# Homo sapiens SQOR – Sulfide:quinone oxidoreductase, mitochondrial (entries 1 to 254 of 1017)

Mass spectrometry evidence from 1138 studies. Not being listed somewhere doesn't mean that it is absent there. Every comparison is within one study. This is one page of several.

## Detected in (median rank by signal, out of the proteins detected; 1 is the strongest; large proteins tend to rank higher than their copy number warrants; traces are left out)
  tumor pericytes: #56 of 5600 (1 study)
  myospheres: #47 of 2500 (1 study)
  iPSC-derived macrophages: #72 of 4500 (4 studies, 34 to 190)
  proximal tubular epithelial cells: #90 of 6400 (1 study)
  MKN45 cells: #57 of 2400 (1 study)
  colon goblet cells: #98 of 6800 (1 study)
  bile duct: #92 of 4600 (1 study)
  CD4+ CAR-T cells: #99 of 5100 (1 study)
  macrophages: #85 of 3600 (2 studies, 77 to 93)
  temporal artery: #99 of 4200 (1 study)
  microglia: #140 of 7200 (1 study)
  THP-1 macrophages (Homo sapiens with Vaccinia virus): #140 of 7200 (1 study)
  N/TERT-1 keratinocytes: #130 of 6900 (1 study)
  gingival fibroblasts (Homo sapiens with Human alphaherpesvirus 1): #120 of 5200 (1 study)
  limbal epithelial stem cells: #110 of 4100 (1 study)
  CD4+CCR6+ T cells: #120 of 5000 (1 study)
  THP-1 cells (Homo sapiens with Mycobacterium marinum): #100 of 3100 (1 study)
  SU.86.86 cells: #160 of 7900 (1 study)
  monocyte-derived macrophages: #110 of 3400 (11 studies, middle half 75 to 180)
  OKF6/TERT1 cells: #130 of 4100 (1 study)
  occipital artery: #130 of 4200 (1 study)
  liver spheroids: #130 of 3700 (2 studies, 110 to 140)
  colon mucosa: #130 of 3700 (4 studies, 110 to 310)
  gingival epithelial cells: #74 of 1100 (1 study)
  cancer-associated fibroblasts: #180 of 6700 (2 studies, 68 to 300)
  iPSC-derived microglia: #160 of 4800 (4 studies, 90 to 270)
  bronchial epithelial cells (Homo sapiens with Severe acute respiratory syndrome coronavirus 2): #170 of 5400 (1 study)
  bronchial epithelial cells (Homo sapiens with Severe acute respiratory syndrome-related coronavirus): #170 of 5400 (1 study)
  PEO1 cells: #180 of 6300 (1 study)
  HBLAK cells: #110 of 2400 (1 study)
  patient-derived tumoroids: #190 of 6600 (1 study)
  kidney tubular epithelial cells: #230 of 9200 (1 study)
  GP2d cells: #190 of 6200 (1 study)
  LS1034 cells: #220 of 7900 (1 study)
  HBEC3-KT cells: #170 of 4600 (1 study)
  CuFi-5 cells: #150 of 3700 (1 study)
  mature monocyte-derived dendritic cells: #160 of 3800 (1 study)
  liver metastasis: #220 of 7000 (1 study)
  BPH1 cells: #110 of 1600 (1 study)
  tumor-associated macrophages: #180 of 4700 (2 studies, 150 to 220)
  3D bone model: #160 of 3300 (1 study)
  pancreatic tumor epithelium: #160 of 3200 (1 study)
  proximal colon: #110 of 1600 (1 study)
  mature monocyte-derived dendritic cells (Homo sapiens with human herpesvirus 1): #180 of 3800 (1 study)
  monocyte-derived mature dendritic cells: #180 of 3900 (1 study)
  monocyte-derived mature dendritic cells (Homo sapiens with Human alphaherpesvirus 2): #180 of 3900 (1 study)
  colorectal adenoma: #210 of 5200 (2 studies, 120 to 300)
  CD8+ T cell clones: #160 of 2800 (1 study)
  pancreatic duct-like organoids: #200 of 4200 (1 study)
  monocytes (Homo sapiens with Zika virus): #160 of 2800 (1 study)
  mature monocyte-derived dendritic cells (Homo sapiens with human herpesvirus 2): #190 of 3800 (1 study)
  distal colon: #120 of 1600 (1 study)
  monocyte-derived mature dendritic cells (Homo sapiens with Human alphaherpesvirus 1): #190 of 3900 (1 study)
  bronchial epithelial cells: #190 of 3700 (3 studies, 69 to 220)
  pleura: #230 of 5500 (1 study)
  CFPAC-1 cells: #140 of 2200 (2 studies, 140 to 150)
  bone marrow-derived mesenchymal stromal cells: #79 of 650 (1 study)
  H441 cells: #270 of 7600 (3 studies, 240 to 580)
  organotypic epidermis: #260 of 6700 (1 study)
  rectal cancer: #200 of 4000 (1 study)
  skeletal muscle myotubes: #190 of 3400 (2 studies, 160 to 220)
  osteoblasts: #270 of 7100 (1 study)
  synovial fibroblasts: #180 of 3200 (2 studies, 130 to 230)
  valve interstitial cells: #290 of 7600 (1 study)
  NUGC-4 cells: #160 of 2300 (1 study)
  internal thoracic artery endothelial cells: #180 of 3000 (1 study)
  transplanted colon organoids: #230 of 4700 (1 study)
  Tig120 fibroblasts: #200 of 3500 (1 study)
  SW1710 cells: #170 of 2500 (1 study)
  HCCLM3 cells: #260 of 5800 (1 study)
  AML blasts: #270 of 5800 (2 studies, 120 to 410)
  U1 cells (Homo sapiens with Human immunodeficiency virus 1): #280 of 6400 (1 study)
  THP-1 macrophages: #220 of 4000 (10 studies, middle half 120 to 300)
  HUVEC-CS cells: #280 of 5900 (1 study)
  low-grade serous ovarian carcinoma cell lines: #270 of 5500 (1 study)
  iris: #190 of 2800 (1 study)
  trophectoderm stem cells: #200 of 3000 (1 study)
  CD4+ T cells: #260 of 5200 (4 studies, 150 to 400)
  CD8+ CAR-T cells: #290 of 6400 (1 study)
  JHOC-5 cells: #320 of 6900 (2 studies, 310 to 320)
  NCI-H292 cells: #170 of 2000 (1 study)
  memory T cells: #290 of 5500 (1 study)
  fibroblasts (Homo sapiens with Human betaherpesvirus 5): #330 of 6900 (1 study)
  renal proximal tubular epithelial cells: #350 of 7500 (1 study)
  NCI-H2030 cells: #310 of 5600 (2 studies, 300 to 310)
  peripheral blood mononuclear cells: #320 of 5900 (5 studies, 180 to 880)
  Panc 10.05 cells: #310 of 5500 (1 study)
  sonicate fluid: #220 of 2700 (1 study)
  intracellular in epithelial cells (Pseudomonas aeruginosa with Homo sapiens): #280 of 4200 (1 study)
  monocyte-derived dendritic cells: #200 of 2100 (1 study)
  regulatory T cells: #240 of 3100 (1 study)
  Calu-3 cells: #370 of 7400 (2 studies, 280 to 470)
  urothelial tumor cells: #260 of 3700 (1 study)
  SKM-1 cells: #340 of 6000 (1 study)
  A549 cells (Homo sapiens with Severe acute respiratory syndrome coronavirus 2): #280 of 4100 (4 studies, 230 to 1200)
  renal proximal tubular epithelial cells (Homo sapiens with BK polyomavirus): #380 of 7500 (1 study)
  intervertebral disc (Homo sapiens with Mycobacterium tuberculosis): #170 of 1400 (1 study)
  nasal epithelium ALI culture (Homo sapiens with Severe acute respiratory syndrome coronavirus 2): #300 of 4300 (1 study)
  EGI-1 cells: #350 of 5800 (1 study)
  OCI-AML2 cells: #330 of 5200 (2 studies, 280 to 390)
  blood neutrophils: #270 of 3500 (10 studies, middle half 220 to 520)
  bladder cancer cell lines: #330 of 4900 (1 study)
  peripheral blood AML blasts: #350 of 5500 (1 study)
  LS180 cells: #490 of 11000 (1 study)
  low-density neutrophils: #270 of 3200 (1 study)
  mammary xenograft tumor (Homo sapiens with Mus musculus): #430 of 8100 (1 study)
  Panc-1 cells: #350 of 5300 (9 studies, middle half 220 to 450)
  nasal epithelium ALI culture: #320 of 4300 (1 study)
  intestinal organoid monolayers (Homo sapiens with microbial community): #400 of 6300 (1 study)
  HFF-1 cells (Homo sapiens with Human betaherpesvirus 5): #350 of 5100 (1 study)
  conventional CD4+ T cells: #270 of 3000 (1 study)
  ascending colon: #240 of 2300 (1 study)
  OE19 cells: #290 of 3200 (1 study)
  Calu-3 cells (Homo sapiens with Severe acute respiratory syndrome coronavirus 2): #440 of 7400 (4 studies, 360 to 610)
  giant cell tumor of bone cells: #440 of 7000 (1 study)
  pancreatic ductal adenocarcinoma xenograft (Homo sapiens with Mus musculus): #280 of 2800 (1 study)
  lung tumor: #360 of 4700 (5 studies, 180 to 760)
  colon: #350 of 4300 (9 studies, middle half 190 to 470)
  ABC-1 cells: #310 of 3300 (1 study)
  vertebra bone marrow: #400 of 5400 (1 study)
  acute myeloid leukemia cells: #360 of 4300 (1 study)
  neutrophils: #300 of 3100 (4 studies, 180 to 460)
  AML cells: #420 of 6000 (3 studies, 380 to 1900)
  HPDE cells: #280 of 2500 (1 study)
  intermediate monocytes: #350 of 4100 (1 study)
  ileal surface epithelium: #180 of 1100 (1 study)
  KM12L4a cells: #420 of 5600 (1 study)
  urothelial tumoroids: #350 of 3800 (1 study)
  keratinocytes: #360 of 4100 (6 studies, 190 to 510)
  A-498 cells: #420 of 5300 (2 studies, 400 to 430)
  metastatic pancreatic ductal adenocarcinoma tumor: #480 of 7000 (1 study)
  HCC1937 cells: #360 of 4100 (1 study)
  HPAF-II cells: #300 of 2700 (3 studies, 290 to 410)
  BT-20 cells: #450 of 6000 (2 studies, 410 to 480)
  SNU-387 cells: #460 of 6300 (2 studies, 160 to 760)
  MCF10A cells: #340 of 3400 (11 studies, middle half 310 to 400)
  chronic lymphocytic leukemia cells: #360 of 3800 (3 studies, 240 to 620)
  skin organoid epidermis: #500 of 7100 (1 study)
  U937 cells: #430 of 5400 (6 studies, 180 to 550)
  myotubes: #360 of 3700 (2 studies, 180 to 550)
  epidermal keratinocytes: #330 of 2900 (3 studies, 130 to 1200)
  CD3+ T cells: #340 of 3100 (1 study)
  induced regulatory T cells: #360 of 3500 (1 study)
  ileum: #370 of 3500 (1 study)
  MDA-MB-468 cells: #460 of 5600 (5 studies, 390 to 1100)
  foreskin fibroblasts: #340 of 3000 (3 studies, 240 to 1300)
  monocytes: #330 of 2900 (4 studies, 120 to 460)
  JJN-3 cells: #570 of 8400 (1 study)
  primary hepatocytes: #440 of 4900 (3 studies, 420 to 560)
  DU145 cells: #490 of 6200 (2 studies, 260 to 730)
  Caki-2 cells: #360 of 3300 (1 study)
  MDA-MB-435 cells: #290 of 2000 (1 study)
  leukemic stem/progenitor cells: #560 of 7800 (1 study)
  hepatic stellate cells: #510 of 6400 (1 study)
  amniotic fluid cells: #330 of 2700 (1 study)
  femoral artery: #390 of 3600 (1 study)
  colorectal tumor: #410 of 4000 (5 studies, 190 to 500)
  peripheral blood leukemia cells: #480 of 5600 (3 studies, 420 to 720)
  dermal microvascular endothelial cells: #530 of 6700 (2 studies, 130 to 920)
  bone marrow plasma cells: #460 of 4900 (2 studies, 260 to 650)
  pancreatic tumor: #460 of 5100 (4 studies, 340 to 1300)
  T cells: #400 of 3700 (7 studies, 190 to 1500)
  lung: #360 of 3100 (11 studies, middle half 340 to 720)
  terminal ileum: #260 of 1500 (1 study)
  cholangiocytes: #570 of 7500 (1 study)
  urothelial cells (Homo sapiens with BK polyomavirus): #570 of 7500 (1 study)
  pancreatic ductal adenocarcinoma cells: #250 of 1400 (1 study)
  lung adenocarcinoma cells: #500 of 5600 (3 studies, 280 to 730)
  U-87 MG cells: #490 of 5200 (4 studies, 370 to 710)
  BxPC-3 cells: #400 of 3300 (3 studies, 340 to 400)
  Hep3B2.1-7 cells: #560 of 6600 (1 study)
  urothelial cells: #590 of 7500 (1 study)
  head and neck squamous cell carcinoma tumor: #660 of 9200 (1 study)
  QH cells: #410 of 3500 (1 study)
  MCF7-TR cells: #240 of 1300 (1 study)
  H1944 cells: #360 of 2700 (1 study)
  RMG-1 cells: #350 of 2500 (1 study)
  enteroids: #550 of 6300 (1 study)
  SIG-M5 cells: #540 of 5800 (1 study)
  iPSC-derived neural stem cells (Homo sapiens with Dengue virus): #270 of 1500 (1 study)
  oral squamous cell carcinoma: #480 of 4600 (1 study)
  hepatocyte spheroids: #400 of 3200 (3 studies, 260 to 640)
  gastric tumor tissue: #280 of 1500 (1 study)
  dermal lymphatic endothelial cells: #490 of 4600 (1 study)
  luminal progenitor cells: #550 of 5800 (1 study)
  naive T cells: #530 of 5400 (1 study)
  EA.hy926 cells: #640 of 7900 (2 studies, 590 to 700)
  breast tumor: #470 of 4100 (7 studies, 160 to 1500)
  DKFZ-BT66 cells: #560 of 5700 (1 study)
  A549 cells (Homo sapiens with Simian adenovirus Y25 with Severe acute respiratory syndrome coronavirus 2): #590 of 6400 (1 study)
  PL-21 cells: #560 of 5700 (1 study)
  lung microvascular endothelial cells: #500 of 4600 (1 study)
  THP-1 cells (Homo sapiens with Semliki Forest virus): #520 of 4900 (1 study)
  SCC-25 cells: #430 of 3300 (1 study)
  thyroid gland: #480 of 4000 (3 studies, 270 to 570)
  colon organoids: #440 of 3300 (3 studies, 210 to 1200)
  CD8+ T cells: #370 of 2400 (4 studies, 220 to 510)
  meningioma: #300 of 1600 (2 studies, 250 to 360)
  A549-hACE2 cells: #620 of 6700 (1 study)
  endothelial colony forming cells: #690 of 8300 (1 study)
  SCaBER cells: #560 of 5400 (1 study)
  MDA-MB-415 cells: #480 of 4000 (1 study)
  low-grade serous ovarian cancer cells: #440 of 3400 (1 study)
  thoracic aorta: #630 of 6800 (1 study)
  epithelium overlying fibroblastic foci: #390 of 2500 (1 study)
  colorectal cancer organoids: #520 of 4600 (4 studies, 390 to 620)
  lung alveoli: #320 of 1700 (1 study)
  A549 cells: #610 of 6200 (32 studies, middle half 460 to 760)
  RPTEC/TERT1 cells: #450 of 3300 (2 studies)
  A549 cells (Homo sapiens with Influenza A virus): #650 of 7100 (4 studies, 560 to 730)
  H226 cells: #440 of 3100 (1 study)
  esophagus: #410 of 2800 (6 studies, 250 to 760)
  bone marrow mesenchymal stromal cells: #550 of 4800 (2 studies, 440 to 650)
  SNU-423 cells: #640 of 6600 (1 study)
  iPSC-derived astrocytes: #650 of 6800 (4 studies, 520 to 4100)
  appendix: #360 of 2000 (1 study)
  liver: #540 of 4700 (21 studies, middle half 450 to 720)
  HepaRG cells: #370 of 2200 (3 studies, 220 to 400)
  RPMI-8226 cells: #550 of 4900 (3 studies, 530 to 1400)
  kidney tubulointerstitium: #660 of 6800 (1 study)
  placenta barrier model: #680 of 7000 (1 study)
  H292 cells: #330 of 1700 (1 study)
  fibroblasts (Homo sapiens with human cytomegalovirus): #660 of 6600 (1 study)
  A549-hACE2 cells (Homo sapiens with Severe acute respiratory syndrome coronavirus 2): #670 of 6700 (1 study)
  endothelial cells: #540 of 4300 (1 study)
  mobilized peripheral blood CD34+ cells: #760 of 8300 (1 study)
  OE33 cells: #560 of 4600 (2 studies, 450 to 680)
  honeycomb cyst airway: #500 of 3500 (1 study)
  glomerulus: #360 of 1800 (5 studies, 330 to 480)
  ML-2 cells: #640 of 5800 (1 study)
  bone marrow stromal stem cells: #520 of 3700 (1 study)
  SUM159PT cells: #630 of 5600 (6 studies, 330 to 3600)
  kidney tubules: #600 of 5000 (1 study)
  pelvis bone marrow: #630 of 5500 (1 study)
  SK-HEP-1 cells: #520 of 3600 (1 study)
  pancreas: #580 of 4500 (5 studies, 520 to 2800)
  adipocytes: #530 of 3700 (2 studies, 190 to 860)
  epidermis: #380 of 1900 (3 studies, 190 to 460)
  cultured breast cell line: #730 of 6900 (1 study)
  prostate cancer organoids: #740 of 7100 (1 study)
  sputum: #410 of 2200 (2 studies, 210 to 610)
  intrahepatic cholangiocarcinoma cell lines: #450 of 2700 (1 study)
  MFM223 and MDA-MB-231 cells: #740 of 6900 (1 study)
  MRC-5 cells: #680 of 5900 (1 study)
  kidney cortex: #610 of 4600 (2 studies, 480 to 740)
  gastric cancer cell lines: #780 of 7500 (1 study)
  activated CD4+ T cells: #530 of 3400 (1 study)
  cervical squamous cell carcinoma cells: #720 of 6300 (1 study)
  prostate cancer cells: #760 of 7100 (3 studies, 510 to 1900)
  circulating osteoprogenitor cells: #480 of 2900 (1 study)
  MM.1S cells: #680 of 5600 (8 studies, middle half 520 to 880)
  glioblastoma cells: #660 of 5200 (4 studies, 470 to 980)
  feces (microbial community with Homo sapiens): #500 of 3000 (1 study)
  HGEK-16 gingival keratinocytes (Homo sapiens with Aggregatibacter aphrophilus): #530 of 3300 (1 study)